**A1BG (Alpha-1-B glycoprotein), Macaca mulatta**

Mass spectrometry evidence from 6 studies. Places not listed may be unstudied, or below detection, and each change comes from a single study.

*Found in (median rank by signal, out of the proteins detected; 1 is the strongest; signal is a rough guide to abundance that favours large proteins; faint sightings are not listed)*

aqueous humor | no. 23 of 170 (1 study)
cerebrospinal fluid | no. 76 of 750 (1 study)
seminal plasma | no. 190 of 1600 (1 study)
uterus | no. 1100 of 4800 (1 study)
aortic arch | no. 1200 of 4800 (1 study)
carotid artery | no. 1100 of 4500 (1 study)
femoral artery | no. 1000 of 3500 (1 study)
lung | no. 1700 of 6200 (1 study)
ovary | no. 1600 of 4400 (1 study)
cecum | no. 2100 of 6500 (1 study)
kidney | no. 2300 of 5900 (1 study)
pituitary gland | no. 2700 of 7200 (1 study)
skin of back | no. 2500 of 5300 (1 study)
thyroid gland | no. 2400 of 5000 (1 study)
adrenal gland | no. 3400 of 7100 (1 study)
stomach | no. 3600 of 6600 (1 study)

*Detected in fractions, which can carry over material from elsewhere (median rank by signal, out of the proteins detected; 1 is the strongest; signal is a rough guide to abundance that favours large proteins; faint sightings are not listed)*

blood plasma, depleted of abundant proteins | no. 13 of 300 (1 study)
amniotic fluid, depleted of abundant proteins | no. 45 of 1300 (1 study)

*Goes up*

rejection ongoing vs surviving non-rejected graft — aqueous humor of rhesus macaques with porcine corneal xenografts — 2.1-fold (n=5)
graft rejection vs surviving non-rejected graft — aqueous humor of rhesus macaques with porcine corneal xenografts — 1.5-fold (n=5)

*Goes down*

gestation day 110 vs day 85 — albumin-depleted amniotic fluid from pregnant rhesus macaques — 1.6-fold (n=7)
gestation day 135 vs day 85 — albumin-depleted amniotic fluid from pregnant rhesus macaques — 1.6-fold (n=7)